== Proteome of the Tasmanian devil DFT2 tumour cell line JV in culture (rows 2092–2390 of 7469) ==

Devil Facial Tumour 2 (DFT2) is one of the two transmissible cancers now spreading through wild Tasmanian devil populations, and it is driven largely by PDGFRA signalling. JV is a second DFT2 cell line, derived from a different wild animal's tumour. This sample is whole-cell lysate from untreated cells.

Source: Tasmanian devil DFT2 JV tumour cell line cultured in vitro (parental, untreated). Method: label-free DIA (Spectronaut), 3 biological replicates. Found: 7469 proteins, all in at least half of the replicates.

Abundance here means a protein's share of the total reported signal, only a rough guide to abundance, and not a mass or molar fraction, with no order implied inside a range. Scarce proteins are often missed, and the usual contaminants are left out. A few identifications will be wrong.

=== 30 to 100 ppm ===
  A0A7N4P8I4 Glutamine amidotransferase type-2 domain-containing protein
  A0A7N4PHN6 ER membrane protein complex subunit 10
  A0A7N4PW58 Enoyl-CoA hydratase 1
  A0A7N4PY62 RING-type E3 ubiquitin transferase
  A0A7N4PZ74 Collagen type XXVIII alpha 1 chain
  A0A7N4V5J8 MARVEL domain-containing protein
  ABCB11 ATP binding cassette subfamily B member 11 [G3WW89]
  ABI2 Abl interactor 2 [A0A7N4NXS9]
  ABR ABR activator of RhoGEF and GTPase [A0A7N4NP34]
  ACADS Acyl-CoA dehydrogenase short chain [G3WS41]
  ACAP2 Arf-GAP with coiled-coil, ANK repeat and PH domain-containing protein [A0A7N4NHV0]
  ACSS1 Acetyl-coenzyme A synthetase [G3VNY8]
  ADAM17 ADAM metallopeptidase domain 17 [G3VVV2]
  ADAMTS4 ADAM metallopeptidase with thrombospondin type 1 motif 4 [A0A7N4PLK6]
  ADHFE1 Hydroxyacid-oxoacid transhydrogenase, mitochondrial [G3WDY7]
  ADK Adenosine kinase [A0A7N4PSQ6]
  AFAP1 Actin filament associated protein 1 [G3WI22]
  AGL Glycogen debranching enzyme [G3WP18]
  AGPAT1 1-acyl-sn-glycerol-3-phosphate acyltransferase [A0A7N4PCN0]
  AIP peptidylprolyl isomerase [G3VDD7]
  ALDH16A1 Aldehyde dehydrogenase domain-containing protein [A0A7N4P040]
  ARFGAP3 Arf-GAP domain-containing protein [A0A7N4P6F4]
  ARHGEF40 Rho guanine nucleotide exchange factor 40 [A0A7N4P247]
  ARHGEF7 Rho guanine nucleotide exchange factor 7 [A0A7N4P4Z9]
  ARVCF ARVCF delta catenin family member [A0A7N4NLT4]
  ATL3 Atlastin GTPase 3 [A0A7N4P452]
  ATP11C Phospholipid-transporting ATPase [G3WA89]
  ATP6AP2 Renin receptor [G3VTN1]
  BCL7C BAF chromatin remodeling complex subunit BCL7C [G3W9Y3]
  BRD4 Bromodomain containing 4 [G3W564]
  BTF3 Transcription factor BTF3 [A0A7N4NQJ9]
  C3 Complement C3 [A0A7N4V6H3]
  C4H17orf49 Chromatin complexes subunit BAP18 [A0A7N4NJ60]
  CAMK2G calcium/calmodulin-dependent protein kinase [G3W0K9]
  CCDC47 PAT complex subunit CCDC47 [G3WHB6]
  CCDC93 Coiled-coil domain-containing protein 93 [G3X325]
  CDC42BPB non-specific serine/threonine protein kinase [G3VWL5]
  CDC42EP1 CDC42 effector protein 1 [A0A7N4NUK4]
  CDH19 Cadherin domain-containing protein [G3VSS8]
  CDK6 Cyclin dependent kinase 6 [G3VKY4]
  CHCHD4 CHCH domain-containing protein [A0A7N4V7R5]
  CHCHD6 Coiled-coil-helix-coiled-coil-helix domain containing 6 [G3WIZ1]
  CHTOP Chromatin target of PRMT1 [A0A7N4NIP2]
  CLPP ATP-dependent Clp protease proteolytic subunit [G3WAY9]
  CLUH Clustered mitochondria protein homolog [G3WKG7]
  CMSS1 Cms1 ribosomal small subunit homolog [G3W5V8]
  CNN3 Calponin [G3VIK8]
  CNOT2 NOT2/NOT3/NOT5 C-terminal domain-containing protein [G3VRB9]
  CNOT3 CCR4-NOT transcription complex subunit 3 [A0A7N4V145]
  CNOT7 poly(A)-specific ribonuclease [A0A7N4Q0Q0]
  COL11A1 Collagen type XI alpha 1 chain [G3VW44]
  COL12A1 Collagen type XII alpha 1 chain [G3VTU0]
  COL9A1 Collagen type IX alpha 1 chain [G3WFY1]
  COPS6 COP9 signalosome complex subunit 6 [G3WE15]
  CORO2B Coronin [G3W540]
  CORO7 Coronin [G3W949]
  CPSF2 Cleavage and polyadenylation specificity factor subunit 2 [G3W9U8]
  CPT2 Carnitine palmitoyltransferase 2 [G3VYP6]
  CPVL Carboxypeptidase vitellogenic like [A0A7N4P0L2]
  CTNNBL1 Catenin beta like 1 [G3X064]
  CUL1 Cullin 1 [G3WZI9]
  CUL2 Cullin 2 [G3WYU5]
  CUL4B Cullin family profile domain-containing protein [G3WD57]
  CYTH1 Cytohesin 1 [A0A7N4PM47]
  DAP3 Small ribosomal subunit protein mS29 [A0A7N4NJ06]
  DDRGK1 DDRGK domain-containing protein 1 [G3VMM0]
  DERA deoxyribose-phosphate aldolase [G3WHM0]
  DHX30 RNA helicase [A0A7N4V0B8]
  DIS3 DIS3 homolog, exosome endoribonuclease and 3'-5' exoribonuclease [A0A7N4PTT5]
  DNPEP Aspartyl aminopeptidase [G3WIR3]
  DYNLL2 Dynein light chain [A0A7N4P697]
  DYNLT1 Dynein light chain Tctex-type 1 [G3W1Z8]
  EFL1 Tr-type G domain-containing protein [A0A7N4NYU4]
  ELMO2 ELMO domain-containing protein [G3W7D0]
  ELOA TFIIS N-terminal domain-containing protein [G3VV89]
  ELOC Elongin-C [G3W849]
  EML1 EMAP like 1 [A0A7N4PSH4]
  ENPP1 SMB domain-containing protein [A0A7N4UXG1]
  ENY2 Transcription and mRNA export factor ENY2 [A0A7N4NJI7]
  ERH Enhancer of rudimentary homolog [A0A7N4NKD1]
  EXOC7 Exocyst complex component 7 [A0A7N4P482]
  EXOSC1 Exosome component 1 [A0A7N4UYX9]
  EXOSC7 Exosome component 7 [G3VKX1]
  FABP5 Fatty acid binding protein 5 [A0A7N4NG09]
  FAM114A1 Family with sequence similarity 114 member A1 [G3W803]
  FAM136A Protein FAM136A [G3WG72]
  FAM162A Family with sequence similarity 162 member A [A0A7N4NM67]
  FBXO7 F-box protein 7 [A0A7N4NR36]
  FKBP5 peptidylprolyl isomerase [A0A7N4PGI2]
  FLOT2 Flotillin [A0A7N4PID2]
  FNTB Protein farnesyltransferase subunit beta [A0A7N4P546]
  FRMD8 FERM domain-containing protein [A0A7N4NXJ7]
  GALNT12 Polypeptide N-acetylgalactosaminyltransferase [G3WYU9]
  GATAD2B GATA zinc finger domain containing 2B [G3WBX7]
  GET1 Guided entry of tail-anchored proteins factor 1 [A0A7N4V698]
  GFUS GDP-L-fucose synthase [G3VXJ8]
  GIPC1 GIPC PDZ domain containing family member 1 [A0A7N4PYK9]
  GLMP Glycosylated lysosomal membrane protein [A0A7N4NK72]
  GLUL Glutamine synthetase [G3VAC8]
  GNL3 G domain-containing protein [G3VV63]
  GOLPH3 Golgi phosphoprotein 3 [A0A7N4NQQ2]
  GORASP2 Golgi reassembly stacking protein 2 [G3WFW0]
  GOSR1 Golgi SNAP receptor complex member 1 [A0A7N4NIF9]
  GPD1L Glycerol-3-phosphate dehydrogenase [A0A7N4P239]
  HACD3 Very-long-chain (3R)-3-hydroxyacyl-CoA dehydratase [A0A7N4NWJ6]
  HDAC6 UBP-type domain-containing protein [A0A7N4NNC1]
  HEATR1 HEAT repeat-containing protein 1 [A0A7N4PNR4]
  HSD17B11 Hydroxysteroid 17-beta dehydrogenase 11 [A0A7N4PUX4]
  IDH3G Isocitrate dehydrogenase [G3VDI2]
  IGFBPL1 Uncharacterized protein [G3WMR7]
  IPO13 Importin-13 [G3VZC6]
  IRF2BPL Interferon regulatory factor 2-binding protein 1 & 2 zinc finger domain-containing protein [A0A7N4PHE6]
  ITGA1 Integrin subunit alpha 1 [A0A7N4UYV7]
  IWS1 Interacts with SUPT6H, CTD assembly factor 1 [A0A7N4PE12]
  KDSR 3-dehydrosphinganine reductase [A0A7N4PSZ6]
  KPNA1 Importin subunit alpha [A0A7N4NSZ4]
  KPNA4 Importin subunit alpha [G3WXE1]
  LACTB Lactamase beta [G3WXQ4]
  LAMB2 Laminin subunit beta 2 [A0A7N4Q0S7]
  LAMP2 Lysosomal associated membrane protein 2 [G3WBL2]
  LARP7 La-related protein 7 [G3W1W9]
  LCP1 Lymphocyte cytosolic protein 1 [G3WJN6]
  LEMD3 LEM domain containing 3 [A0A7N4P4M2]
  LGALS8 Galectin [G3W3D8]
  LNPEP Leucyl and cystinyl aminopeptidase [G3VCX1]
  LOC100915119 Charged multivesicular body protein 1B [G3WWW3]
  LOC100915785 Nudix hydrolase domain-containing protein [G3VNR2]
  LOC100916907 von Willebrand factor A domain containing 5A [A0A7N4PMY3]
  LOC100919463 Protein kinase domain-containing protein [G3WC64]
  LOC100925560 5'-nucleotidase domain containing 2 [G3VFL2]
  LOC100927035 Protein regulator of cytokinesis 1 [G3W805]
  LOC100930244 Carboxymuconolactone decarboxylase-like domain-containing protein [A0A7N4V4D5]
  LOC116420230 HAUS augmin like complex subunit 7 [A0A7N4P978]
  LSM8 U6 snRNA-associated Sm-like protein LSm8 [A0A7N4V2V1]
  MAN2B2 Alpha-mannosidase [A0A7N4P2J7]
  MAP2K3 Mitogen-activated protein kinase kinase 3 [A0A7N4PJL7]
  MAP7D1 MAP7 domain containing 1 [A0A7N4Q1R7]
  MARK3 non-specific serine/threonine protein kinase [A0A7N4V4B0]
  MBD2 MBD domain-containing protein [A0A7N4PPK8]
  MCU Calcium uniporter protein [A0A7N4NR68]
  MDN1 Midasin [G3WS49]
  MIA3 SH3 domain-containing protein [G3W2H0]
  MMP15 Matrix metallopeptidase 15 [G3VWN5]
  MRPL11 Mitochondrial ribosomal protein L11 [G3W6A6]
  MRPL14 Mitochondrial ribosomal protein L14 [A0A7N4PP82]
  MRPL16 Large ribosomal subunit protein uL16m [A0A7N4NWK6]
  MRPL19 Large ribosomal subunit protein bL19m [A0A7N4PAQ6]
  MRPL22 Large ribosomal subunit protein uL22m [A0A7N4NN74]
  MRPL23 Mitochondrial ribosomal protein L23 [G3VIR1]
  MRPL4 Mitochondrial ribosomal protein L4 [G3W356]
  MRPL49 Large ribosomal subunit protein mL49 [G3VB87]
  MRPS9 Mitochondrial ribosomal protein S9 [A0A7N4NR96]
  MSMO1 Methylsterol monooxygenase 1 [A0A7N4P5K0]
  MYL1 Myosin light chain 1 [A0A7N4PBU1]
  MYO6 Unconventional myosin-VI [G3WGM6]
  NAA10 N-terminal amino-acid N(alpha)-acetyltransferase NatA [A0A7N4PR93]
  NCAPD2 Condensin complex subunit 1 [G3WPS8]
  NCBP1 Nuclear cap binding protein subunit 1 [G3WTF4]
  NDRG2 Protein NDRG2 [A0A7N4PQY1]
  NDUFA6 NADH dehydrogenase [ubiquinone] 1 alpha subcomplex subunit 6 [A0A7N4PHJ1]
  NDUFB5 NADH dehydrogenase [ubiquinone] 1 beta subcomplex subunit 5, mitochondrial [A0A7N4PQ70]
  NDUFV2 NADH:ubiquinone oxidoreductase core subunit V2 [G3VQW0]
  NFIC Nuclear factor 1 [G3W461]
  NHLRC3 NHL repeat containing 3 [G3VZP5]
  NINJ1 Ninjurin 1 [G3W9Y0]
  NSA2 Ribosome biogenesis protein NSA2 homolog [G3WZG1]
  NUP188 Nucleoporin 188 [A0A7N4PR24]
  NUP43 Nucleoporin 43 [G3WYT6]
  NUP58 Nucleoporin 58 [G3WKH5]
  NXF1 Nuclear RNA export factor 1 [G3VW16]
  OGFOD1 Prolyl 3-hydroxylase OGFOD1 [G3W7F1]
  OSBPL2 Oxysterol-binding protein [A0A7N4PUJ1]
  OSTF1 Osteoclast stimulating factor 1 [A0A7N4PA15]
  P3H2 procollagen-proline 3-dioxygenase [G3VX25]
  PAK1 non-specific serine/threonine protein kinase [G3VVJ3]
  PALM2AKAP2 A-kinase anchor protein 2 C-terminal domain-containing protein [A0A7N4PRI0]
  PARP12 Poly(ADP-ribose) polymerase family member 12 [G3WM53]
  PARVB Parvin beta [A0A7N4P885]
  PCCA Propionyl-CoA carboxylase alpha chain, mitochondrial [A0A7N4P738]
  PCYT1B choline-phosphate cytidylyltransferase [A0A7N4Q0R5]
  PCYT2 ethanolamine-phosphate cytidylyltransferase [A0A7N4V7A6]
  PDHX Dihydrolipoamide acetyltransferase component of pyruvate dehydrogenase complex [A0A7N4V0Y9]
  PDK1 Protein-serine/threonine kinase [G3WYX4]
  PDP1 Pyruvate dehydrogenase phosphatase catalytic subunit 1 [A0A7N4P5P6]
  PDPR Pyruvate dehydrogenase phosphatase regulatory subunit [G3VV09]
  PDXK Pyridoxal kinase [G3X091]
  PELO Protein pelota homolog [A0A7N4PFY1]
  PGAM5 PGAM family member 5, mitochondrial serine/threonine protein phosphatase [G3W978]
  PGRMC2 Cytochrome b5 heme-binding domain-containing protein [A0A7N4NRD5]
  PHLDB1 Pleckstrin homology like domain family B member 1 [A0A7N4V3Y7]
  PHRF1 PHD and ring finger domains 1 [G3VP21]
  PI4K2A Phosphatidylinositol 4-kinase type 2 [G3X0S2]
  PITRM1 Pitrilysin metalloproteinase 1 [A0A7N4P7M2]
  PLCH1 Phosphoinositide phospholipase C [G3WFA8]
  PLEKHF2 Pleckstrin homology and FYVE domain containing 2 [A0A7N4NQ24]
  PMM2 Phosphomannomutase [A0A7N4UYD9]
  PNN Pinin [A0A7N4V1J4]
  POGLUT1 Glycosyl transferase CAP10 domain-containing protein [A0A7N4PLN8]
  PPIP5K2 Inositol hexakisphosphate and diphosphoinositol-pentakisphosphate kinase [G3VEG6]
  PPP4R1 Protein phosphatase 4 regulatory subunit 1 [A0A7N4V0C7]
  PPP4R3B Serine/threonine-protein phosphatase 4 regulatory subunit 3-like central domain-containing protein [G3WMW9]
  PPP5C Serine/threonine-protein phosphatase [G3VLF4]
  PPP6R2 Protein phosphatase 6 regulatory subunit 2 [G3WCL4]
  PPWD1 Peptidylprolyl isomerase domain and WD repeat containing 1 [G3WEL8]
  PRCP Prolylcarboxypeptidase [G3X175]
  PRKAA1 Acetyl-CoA carboxylase kinase [A0A7N4PKM2]
  PRKAR1B Protein kinase cAMP-dependent type I regulatory subunit beta [G3WA11]
  PRKAR2A Protein kinase cAMP-dependent type II regulatory subunit alpha [A0A7N4NNT4]
  PRRC2A Proline rich coiled-coil 2A [A0A7N4PZK8]
  PSMG2 Proteasome assembly chaperone 2 [A0A7N4V3P4]
  PUM2 Pumilio RNA binding family member 2 [A0A7N4NGU4]
  PXDN Peroxidasin [G3WUC2]
  RAB4A Ras-related protein Rab-4 [G3WJN9]
  RAB4B Ras-related protein Rab-4 [A0A7N4PLV3]
  RAD21 RAD21 cohesin complex component [G3WSK2]
  RAD50 Zinc-hook domain-containing protein [G3WB07]
  RAE1 Ribonucleic acid export 1 [A0A7N4PPG5]
  RASA1 RAS p21 protein activator 1 [G3WWJ7]
  RBM15 RNA binding motif protein 15 [A0A7N4PLW9]
  RBM17 Splicing factor 45 [G3WGR4]
  RBM23 RNA binding motif protein 23 [G3WIA4]
  RER1 Protein RER1 [A0A7N4P158]
  RFC2 Replication factor C subunit 2 [G3VPR3]
  RHOG Ras homolog family member G [A0A7N4NW76]
  RIC8B Synembryn [G3WKC9]
  RNF13 RING-type E3 ubiquitin transferase [A0A7N4P5Y2]
  RNGTT mRNA-capping enzyme [A0A7N4NH18]
  RPA2 Replication protein A2 [G3WRB4]
  RPF2 Ribosome production factor 2 homolog [G3VH44]
  RRAGC Ras-related GTP-binding protein [A0A7N4PE79]
  RRP1 Ribosomal RNA processing 1B [G3W9A9]
  RRP9 Ribosomal RNA processing 9, U3 small nucleolar RNA binding protein [A0A7N4NMH3]
  RTCA RNA 3'-terminal-phosphate cyclase (ATP) [A0A7N4NH01]
  RWDD1 RWD domain containing 1 [A0A7N4PQS9]
  SBDS Ribosome maturation protein SBDS [A0A7N4V2J9]
  SEC24B SEC24 homolog B, COPII coat complex component [G3VWA9]
  SEC24D SEC24 homolog D, COPII coat complex component [G3WM62]
  SEC63 SEC63 homolog, protein translocation regulator [G3WYZ2]
  SERPINC1 Antithrombin-III [G3VYH9]
  SIGMAR1 Sigma non-opioid intracellular receptor 1 [A0A7N4P3P6]
  SLC35F6 Solute carrier family 35 member F6 [A0A7N4P937]
  SLC9A3 Sodium/hydrogen exchanger [A0A7N4PVD3]
  SLC9A3R2 Na(+)/H(+) exchange regulatory cofactor NHE-RF [A0A7N4P3T1]
  SMAD2 Mothers against decapentaplegic homolog [A0A7N4PQE7]
  SMAP2 Small ArfGAP2 [G3W096]
  SMARCC2 SWI/SNF related, matrix associated, actin dependent regulator of chromatin subfamily c member 2 [G3VND1]
  SMPD4 Sphingomyelin phosphodiesterase 4 [A0A7N4NJ58]
  SNRPB2 Small nuclear ribonucleoprotein polypeptide B2 [A0A7N4NY29]
  SNX8 Sorting nexin 8 [G3WX65]
  SORCS1 Sortilin related VPS10 domain containing receptor 1 [G3X2N9]
  SPPL2A Signal peptide peptidase like 2A [G3WJY3]
  SPTLC2 Serine palmitoyltransferase long chain base subunit 2 [A0A7N4PKD3]
  SRPRA SRP receptor subunit alpha [G3W5C0]
  STAG2 Cohesin subunit SA [A0A7N4V5M5]
  STRN Striatin [G3WHL8]
  STX5 Syntaxin 5 [A0A7N4NZV2]
  STXBP3 Syntaxin binding protein 3 [G3WXV5]
  SUPT6H Transcription elongation factor spt6 [G3WNE4]
  SYNGR1 Synaptogyrin [A0A7N4PT41]
  TAF15 TATA-box binding protein associated factor 15 [G3VK30]
  TBCC Tubulin folding cofactor C [A0A7N4PPB0]
  TBCD Tubulin-specific chaperone D [A0A7N4NU92]
  TIMP3 TIMP metallopeptidase inhibitor 3 [A0A7N4PKE4]
  TK1 Thymidine kinase [G3X1C7]
  TM9SF1 Transmembrane 9 superfamily member [A0A7N4V3W8]
  TMEM184C Transmembrane protein 184C [G3VRW1]
  TMEM256 Transmembrane protein 256 [A0A7N4NMN2]
  TRAPPC1 Trafficking protein particle complex subunit [A0A7N4V1I9]
  TRAPPC6B Trafficking protein particle complex 6B [A0A7N4PIS6]
  TRMT1 tRNA methyltransferase 1 [A0A7N4P2X1]
  TRMT10C tRNA methyltransferase 10 homolog C [G3W497]
  TRMT2A tRNA (uracil(54)-C(5))-methyltransferase [A0A7N4PTA4]
  TRNT1 tRNA nucleotidyl transferase 1 [G3X3N2]
  TTC1 Tetratricopeptide repeat domain 1 [A0A7N4PIP2]
  TTC26 Intraflagellar transport protein 56 [G3W1H0]
  UBA3 NEDD8-activating enzyme E1 catalytic subunit [G3WUU3]
  UBAP2 UBA domain-containing protein [G3VS76]
  UBE2K E2 ubiquitin-conjugating enzyme [A0A7N4PNL1]
  UBE2Q1 Ubiquitin conjugating enzyme E2 Q1 [G3WNQ3]
  UBR5 Ubiquitin protein ligase E3 component n-recognin 5 [G3WZL8]
  UTP4 UTP4 small subunit processome component [G3WHE4]
  VAC14 Protein VAC14 homolog [G3VUI0]
  VASP Vasodilator stimulated phosphoprotein [G3VKX0]
  VPS11 Vacuolar protein sorting-associated protein 11 homolog [G3W8P1]
  VPS13C Vacuolar protein sorting 13 homolog C [G3WHB2]
  VPS16 Vacuolar protein sorting-associated protein 16 homolog [A0A7N4PPA3]
  WASHC1 WH2 domain-containing protein [G3WP97]
  WASHC5 WASH complex subunit 5 [G3VVD8]
  WDR18 WD repeat-containing protein 18 [G3VIY2]
  WDR3 WD repeat domain 3 [G3VRX1]
  WDR43 WD repeat domain 43 [A0A7N4PFI2]
  WDR82 Anaphase-promoting complex subunit 4 WD40 domain-containing protein [A0A7N4V5K4]
  WRNIP1 UBZ4-type domain-containing protein [A0A7N4PBB2]
  XPOT Exportin-T [G3VVS2]
  XRCC6 X-ray repair cross complementing 6 [G3WB04]
  ZBTB8OS Protein archease [G3WB67]
  ZCCHC8 Zinc finger CCHC domain-containing protein 8 [A0A7N4NIV2]
  ZFR Zinc finger RNA binding protein [A0A7N4NRK6]
  ZW10 Zw10 kinetochore protein [G3WIT0]